## ZMO0403 (Ppx/GppA phosphatase), Zymomonas mobilis

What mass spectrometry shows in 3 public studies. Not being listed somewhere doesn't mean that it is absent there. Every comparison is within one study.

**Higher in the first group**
* cellobiose-adapted growth vs glucose growth [cell pellets of Zymomonas mobilis ZM4 expressing Caulobacter crescentus glycosyl hydrolase GH3]: 1.8-fold (n=3)
* aerobic vs anaerobic growth, rich medium, stationary phase [Zymomonas mobilis ZM4 cells grown in rich medium with glucose]: 1.6-fold (n=3)
* 100% hydrolysate vs minimal medium [Zymomonas mobilis ZM4 cultures grown anaerobically]: 2.1-fold (n=3)